== Os05g0549100 – Os05g0549100 protein, Oryza sativa [A0A0P0WPZ1] ==

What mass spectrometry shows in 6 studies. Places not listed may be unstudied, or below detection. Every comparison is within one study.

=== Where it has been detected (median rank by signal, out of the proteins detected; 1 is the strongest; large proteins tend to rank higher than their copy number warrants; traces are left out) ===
• leaf	no. 2500 of 7700 (4 studies, 430 to 3200)
• seedling	no. 2900 of 4200 (1 study)

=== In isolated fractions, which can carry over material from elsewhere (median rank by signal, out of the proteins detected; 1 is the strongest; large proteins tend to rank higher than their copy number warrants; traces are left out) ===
• chloroplasts, membranes	no. 69 of 440 (1 study)